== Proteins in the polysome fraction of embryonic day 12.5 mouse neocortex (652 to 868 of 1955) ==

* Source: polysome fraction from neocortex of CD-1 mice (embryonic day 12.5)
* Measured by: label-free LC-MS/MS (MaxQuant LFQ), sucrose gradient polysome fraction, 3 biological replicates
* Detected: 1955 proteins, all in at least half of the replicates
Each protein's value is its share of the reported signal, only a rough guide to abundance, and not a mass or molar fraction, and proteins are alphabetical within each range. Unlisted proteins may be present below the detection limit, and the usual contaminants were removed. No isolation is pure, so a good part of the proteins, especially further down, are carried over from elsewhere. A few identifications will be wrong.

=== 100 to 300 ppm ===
gene_name	description	annotated_in
Abce1	ATP-binding cassette sub-family E member 1	cytoplasm and mitochondrion
Acbd5	Acyl-CoA-binding domain-containing protein 5	
Afg3l2	Mitochondrial inner membrane m-AAA protease component AFG3L2	mitochondrion
Afp	Alpha-fetoprotein	secreted
Akap9	A kinase anchor protein 9	
Ap2b1	AP-2 complex subunit beta	cell membrane and membrane
Arcn1	Coatomer subunit delta	cytoplasm and Golgi
Atp5if1	ATPase inhibitor, mitochondrial	mitochondrion
Cand1	Cullin-associated NEDD8-dissociated protein 1	cytoplasm and nucleus
Celsr2	Cadherin EGF LAG seven-pass G-type receptor 2	cell membrane
Ckb	Creatine kinase B-type	cytoplasm and cytosol
Clcn6	H(+)/Cl(-) exchange transporter 6	late endosome membrane
Cox6c	Cytochrome c oxidase subunit 6C	mitochondrion
Dctn3	Dynactin subunit 3	cytoplasm and cytoskeleton
Dimt1	Dimethyladenosine transferase	nucleus and nucleoplasm
Eef1b	Elongation factor 1-beta	
Efnb2	Ephrin-B2	cell membrane and cell junction
Epb41	Protein 4.1	nucleus and cytoplasm
Fads2	Acyl-CoA 6-desaturase	endoplasmic reticulum
Farp1	FERM, ARHGEF and pleckstrin domain-containing protein 1	cell membrane and synapse
Galnt2	Polypeptide N-acetylgalactosaminyltransferase 2	Golgi and secreted
Gna11	Guanine nucleotide-binding protein subunit alpha-11	cell membrane and cytoplasm
Gnas	Guanine nucleotide-binding protein G(s) subunit alpha isoforms short	cell membrane
H1-4	Histone H1.4	nucleus and chromosome
Hnrnpd	Heterogeneous nuclear ribonucleoprotein D0	nucleus and cytoplasm
Ipo5	Importin-5	cytoplasm and nucleus
Maoa	Amine oxidase [flavin-containing] A	mitochondrion
Matr3	Matrin-3	nucleus
Mrpl15	Large ribosomal subunit protein uL15m	mitochondrion
Mrpl16	Large ribosomal subunit protein uL16m	mitochondrion
Mrpl41	Large ribosomal subunit protein mL41	mitochondrion
Mrpl46	Large ribosomal subunit protein mL46	mitochondrion
Mrpl47	Large ribosomal subunit protein uL29m	mitochondrion
Mrpl58	Large ribosomal subunit protein mL62	mitochondrion
Mrps27	Small ribosomal subunit protein mS27	cytoplasm and mitochondrion
Mrps5	Small ribosomal subunit protein uS5m	mitochondrion
Myl12b	Myosin regulatory light chain 12B	
Ncln	BOS complex subunit NCLN	endoplasmic reticulum
Ndufa11	NADH dehydrogenase [ubiquinone] 1 alpha subcomplex subunit 11	mitochondrion
Ndufb11	NADH dehydrogenase [ubiquinone] 1 beta subcomplex subunit 11, mitochondrial	mitochondrion
Pdcd4	Programmed cell death protein 4	nucleus and cytoplasm
Plec	Plectin	cytoplasm and cytoskeleton
Prkdc	DNA-dependent protein kinase catalytic subunit	nucleus and nucleolus
Ptpn1	Tyrosine-protein phosphatase non-receptor type 1	endoplasmic reticulum
Rab5a	Ras-related protein Rab-5A	cell membrane and early endosome membrane
Slc1a5	Neutral amino acid transporter B(0)	cell membrane and melanosome
Snrpb/Snrpn	Small nuclear ribonucleoprotein-associated protein B	cytoplasm and cytosol
Stk11ip	Serine/threonine-protein kinase 11-interacting protein	cytoplasm
Tdrd3	Tudor domain-containing protein 3	cytoplasm and nucleus
Tenm4	Teneurin-4	cell membrane and cell projection
Tmco1	Calcium load-activated calcium channel	endoplasmic reticulum and Golgi
Top3b	DNA topoisomerase 3-beta-1	
Tuba1b	Tubulin alpha-1B chain	cytoplasm and cytoskeleton
Tubb4b	Tubulin beta-4B chain	cytoplasm and cytoskeleton
Tusc3	Dolichyl-diphosphooligosaccharide--protein glycosyltransferase subunit TUSC3	endoplasmic reticulum
Vamp2	Vesicle-associated membrane protein 2	cytoplasmic vesicle and secretory vesicle
Zmpste24	CAAX prenyl protease 1 homolog	endoplasmic reticulum and nucleus
Znf22	Zinc finger protein 22	nucleus
Znf622	Cytoplasmic 60S subunit biogenesis factor ZNF622	cytoplasm and nucleus

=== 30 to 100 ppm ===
symbol	protein_name	annotated_in
Abcg2	Broad substrate specificity ATP-binding cassette transporter ABCG2	cell membrane and apical cell membrane
Ago2	Protein argonaute-2	cytoplasm and p-body
Ankrd17	Ankyrin repeat domain-containing protein 17	cytoplasm and nucleus
Ano10	Anoctamin-10	cell membrane
Armc8	Armadillo repeat-containing protein 8	nucleus and cytoplasm
Aspm	Abnormal spindle-like microcephaly-associated protein homolog	cytoplasm and cytoskeleton
Atp2c1	Calcium-transporting ATPase type 2C member 1	Golgi
Atp6v1c1	V-type proton ATPase subunit C 1	cytoplasmic vesicle and secretory vesicle
Atp6v1e1	V-type proton ATPase subunit E 1	apical cell membrane and cytoplasmic vesicle
Atp6v1f	V-type proton ATPase subunit F	cytoplasmic vesicle and secretory vesicle
Atp6v1g1	V-type proton ATPase subunit G 1	apical cell membrane
Atp6v1h	V-type proton ATPase subunit H	cytoplasmic vesicle and clathrin-coated vesicle membrane
Atp9a	Phospholipid-transporting ATPase	
Bag2	BAG family molecular chaperone regulator 2	
Bag6	Large proline-rich protein BAG6	cytoplasm and cytosol
Btf3	Transcription factor BTF3	cytoplasm and nucleus
Capzb	F-actin-capping protein subunit beta	
Cdc5l	Cell division cycle 5-like protein	nucleus and cytoplasm
Cfl1	Cofilin-1	nucleus and cytoplasm
Chchd2	Coiled-coil-helix-coiled-coil-helix domain-containing protein 2	nucleus and mitochondrion
Chchd6	MICOS complex subunit Mic25	mitochondrion
Cisd2	CDGSH iron-sulfur domain-containing protein 2	endoplasmic reticulum and mitochondrion
Cope	Coatomer subunit epsilon	cytoplasm and Golgi
Copg2	Coatomer subunit gamma-2	cytoplasm and cytosol
Coro2b	Coronin-2B	cytoplasm and cytoskeleton
Cse1l	Exportin-2	cytoplasm and nucleus
Csnk2a2	Casein kinase II subunit alpha'	nucleus and cytoplasm
Cul3	Cullin-3	nucleus and Golgi
Cyb5b	Cytochrome b5 type B	mitochondrion
Cybc1	Cytochrome b-245 chaperone 1	endoplasmic reticulum
Dcakd	Dephospho-CoA kinase domain-containing protein	
Ddx18	ATP-dependent RNA helicase DDX18	nucleus and nucleolus
Ddx20	Probable ATP-dependent RNA helicase DDX20	cytoplasm and nucleus
Ddx50	ATP-dependent RNA helicase DDX50	nucleus and nucleolus
Dhrs4	Dehydrogenase/reductase SDR family member 4	peroxisome
Dhx57	Putative ATP-dependent RNA helicase DHX57	
Dnaja2	DnaJ homolog subfamily A member 2	membrane
Dock7	Dedicator of cytokinesis protein 7	cell projection and axon
Dpy19l1	Protein C-mannosyl-transferase DPY19L1	endoplasmic reticulum
Dpysl3	Dihydropyrimidinase-related protein 3	cytoplasm and cell projection
Eef1e1	Eukaryotic translation elongation factor 1 epsilon-1	cytoplasm and nucleus
Eif4g1	Eukaryotic translation initiation factor 4, gamma 1	
Fam120c	Constitutive coactivator of PPAR-gamma-like protein 2	
Far1	Fatty acyl-CoA reductase 1	peroxisome
Fat4	Protocadherin Fat 4	membrane
Fkbp8	Peptidyl-prolyl cis-trans isomerase FKBP8	mitochondrion
Fmnl2	Formin-like protein 2	
Gadd45gip1	Large ribosomal subunit protein mL64	mitochondrion and nucleus
Glud1	Glutamate dehydrogenase 1, mitochondrial	mitochondrion and endoplasmic reticulum
Golm1	Golgi membrane protein 1	Golgi
Golm2	Protein GOLM2	membrane
Golph3	Golgi phosphoprotein 3	Golgi and mitochondrion
Hacd3	Very-long-chain (3R)-3-hydroxyacyl-CoA dehydratase 3	endoplasmic reticulum
Hba	Hemoglobin subunit alpha	
Hbz	Hemoglobin subunit zeta	
Hm13	Signal peptide peptidase	endoplasmic reticulum and membrane
Hnrnpa0	Heterogeneous nuclear ribonucleoprotein A0	nucleus
Igf1r	Insulin-like growth factor 1 receptor	cell membrane
Igsf8	Immunoglobulin superfamily member 8	cell membrane
Isg20l2	Interferon-stimulated 20 kDa exonuclease-like 2	nucleus and nucleolus
Ivns1abp	Influenza virus NS1A-binding protein homolog	cytoplasm and cytoskeleton
Lamtor1	Ragulator complex protein LAMTOR1	lysosome and late endosome membrane
Lamtor2	Ragulator complex protein LAMTOR2	late endosome membrane and lysosome
Lamtor5	Ragulator complex protein LAMTOR5	lysosome and cytoplasm
Lemd2	LEM domain-containing protein 2	nucleus and cytoplasm
Lman1	Protein ERGIC-53	endoplasmic reticulum and Golgi
Lrrc8a	Volume-regulated anion channel subunit LRRC8A	cell membrane and lysosome
Lsm14a	Protein LSM14 homolog A	cytoplasm and p-body
Maged1	Melanoma-associated antigen D1	nucleus and cytoplasm
Map7d1	MAP7 domain-containing protein 1	cytoplasm and cytoskeleton
Mcam	Cell surface glycoprotein MUC18	membrane
Mcm7	DNA replication licensing factor MCM7	nucleus and chromosome
Mcu	Calcium uniporter protein, mitochondrial	mitochondrion
Mrpl1	Large ribosomal subunit protein uL1m	mitochondrion
Mrpl10	Large ribosomal subunit protein uL10m	mitochondrion
Mrpl13	Large ribosomal subunit protein uL13m	mitochondrion
Mrpl14	Large ribosomal subunit protein uL14m	mitochondrion
Mrpl19	Large ribosomal subunit protein bL19m	mitochondrion
Mrpl2	Large ribosomal subunit protein uL2m	mitochondrion
Mrpl21	Large ribosomal subunit protein bL21m	mitochondrion
Mrpl22	Large ribosomal subunit protein uL22m	mitochondrion
Mrpl23	Large ribosomal subunit protein uL23m	mitochondrion
Mrpl24	Large ribosomal subunit protein uL24m	mitochondrion
Mrpl27	Large ribosomal subunit protein bL27m	mitochondrion
Mrpl3	Large ribosomal subunit protein uL3m	mitochondrion
Mrpl38	Large ribosomal subunit protein mL38	mitochondrion
Mrpl4	Large ribosomal subunit protein uL4m	mitochondrion
Mrpl40	Large ribosomal subunit protein mL40	mitochondrion
Mrpl43	Large ribosomal subunit protein mL43	mitochondrion
Mrpl49	Large ribosomal subunit protein mL49	mitochondrion
Mrpl53	Large ribosomal subunit protein mL53	mitochondrion
Mrpl9	Large ribosomal subunit protein bL9m	mitochondrion
Mrps10	Small ribosomal subunit protein uS10m	mitochondrion
Mrps15	Small ribosomal subunit protein uS15m	mitochondrion
Mrps16	Small ribosomal subunit protein bS16m	mitochondrion
Mrps26	Small ribosomal subunit protein mS26	mitochondrion
Mrps30	Large ribosomal subunit protein mL65	mitochondrion
Mrps34	Small ribosomal subunit protein mS34	mitochondrion
Mrps6	Small ribosomal subunit protein bS6m	mitochondrion
Mycbp2	E3 ubiquitin-protein ligase MYCBP2	nucleus and cell projection
Nacad	NAC-alpha domain-containing protein 1	cytoplasm and nucleus
Napa	Alpha-soluble NSF attachment protein	cell membrane
Ncapd2	Condensin complex subunit 1	nucleus and cytoplasm
Ncstn	Nicastrin	membrane and cytoplasmic vesicle membrane
Ndufv3	NADH:ubiquinone oxidoreductase core subunit V3	
Neo1	Neogenin	cell membrane
Nfasc	Neurofascin	cell membrane
Nmnat1	Nicotinamide/nicotinic acid mononucleotide adenylyltransferase 1	nucleus and cytoplasm
Nop16	Nucleolar protein 16	nucleus and nucleolus
Nop58	Nucleolar protein 58	nucleus and nucleolus
Nufip2	FMR1-interacting protein NUFIP2	nucleus and cytoplasm
Ogdh	2-oxoglutarate dehydrogenase complex component E1	
Pcbp1	Poly(rC)-binding protein 1	nucleus and cytoplasm
Pex5	Peroxisomal targeting signal 1 receptor	cytoplasm and cytosol
Pigs	GPI-anchor transamidase component PIGS	endoplasmic reticulum
Pnn	Pinin	nucleus and cell junction
Ppia	Peptidyl-prolyl cis-trans isomerase A	cytoplasm and secreted
Ppp2r5e	Serine/threonine-protein phosphatase 2A 56 kDa regulatory subunit epsilon isoform	cytoplasm
Prdx4	Peroxiredoxin-4	cytoplasm and endoplasmic reticulum
Preb	Guanine nucleotide-exchange factor SEC12	endoplasmic reticulum and nucleus
Prkacb	cAMP-dependent protein kinase catalytic subunit beta	cytoplasm and cell membrane
Prpsap1	Phosphoribosyl pyrophosphate synthase-associated protein 1	
Psmd7	26S proteasome non-ATPase regulatory subunit 7	
Ptbp1	Polypyrimidine tract-binding protein 1	nucleus
Ptrh2	Peptidyl-tRNA hydrolase 2, mitochondrial	mitochondrion
Pum3	Pumilio homolog 3	nucleus and nucleolus
Pura	Transcriptional activator protein Pur-alpha	nucleus
Ran	GTP-binding nuclear protein Ran	nucleus and cytoplasm
Rfc2	Replication factor C subunit 2	nucleus
Rfc4	Replication factor C subunit 4	nucleus
Rmdn3	Regulator of microtubule dynamics protein 3	mitochondrion and cytoplasm
Rnps1	RNA-binding protein with serine-rich domain 1	nucleus and cytoplasm
Rpp30	Ribonuclease P protein subunit p30	nucleus and nucleolus
Rsbn1	Lysine-specific demethylase 9	nucleus
Sbf1	Myotubularin-related protein 5	cytoplasm and perinuclear region
Seh1l	Nucleoporin SEH1	chromosome and centromere
Sf3a1	Splicing factor 3A subunit 1	nucleus
Sf3b2	Splicing factor 3B subunit 2	nucleus
Slmap	Sarcolemmal membrane-associated protein	cell membrane and sarcolemma
Smarcc2	SWI/SNF complex subunit SMARCC2	nucleus
Snrnp40	U5 small nuclear ribonucleoprotein 40 kDa protein	nucleus
Snrpa1	U2 small nuclear ribonucleoprotein A'	nucleus
Ssr3	Translocon-associated protein subunit gamma	endoplasmic reticulum
Stip1	Stress-induced-phosphoprotein 1	cytoplasm and nucleus
Stx7	Syntaxin-7	early endosome membrane
Stx8	Syntaxin-8	membrane
Syvn1	E3 ubiquitin-protein ligase synoviolin	endoplasmic reticulum
Tbl2	Transducin beta-like protein 2	
Thoc2	THO complex subunit 2	nucleus and cytoplasm
Timm50	Mitochondrial import inner membrane translocase subunit TIM50	mitochondrion
Tmed3	Transmembrane emp24 domain-containing protein 3	endoplasmic reticulum and Golgi
Tubb2b	Tubulin beta-2B chain	cytoplasm and cytoskeleton
Tubg1/Tubg2	Tubulin gamma-1 chain	cytoplasm and cytoskeleton
Tubgcp2	Gamma-tubulin complex component 2	cytoplasm and cytoskeleton
Ubtf	Nucleolar transcription factor 1	nucleus and nucleolus
Vti1b	Vesicle transport through interaction with t-SNAREs homolog 1B	early endosome membrane and late endosome membrane
Ywhaq	14-3-3 protein theta	cytoplasm
Zdhhc17	Palmitoyltransferase ZDHHC17	Golgi and cytoplasmic vesicle membrane